**Schizosaccharomyces pombe las21 GPI ethanolamine phosphate transferase 2**

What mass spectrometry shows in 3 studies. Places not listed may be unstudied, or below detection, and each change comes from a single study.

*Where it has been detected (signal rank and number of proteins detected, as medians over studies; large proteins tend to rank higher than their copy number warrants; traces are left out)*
- cultured cells | rank 2000 of 3000 (2 studies, 1600 to 2400)

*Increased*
- phosphate-free medium for 8 h vs before starvation, in Schizosaccharomyces pombe whole-cell lysates: 1.8x
- phosphate-free medium for 12 h vs before starvation, in Schizosaccharomyces pombe whole-cell lysates: 1.9x
- phosphate-free medium for 24 h vs before starvation, in Schizosaccharomyces pombe whole-cell lysates: 2.9x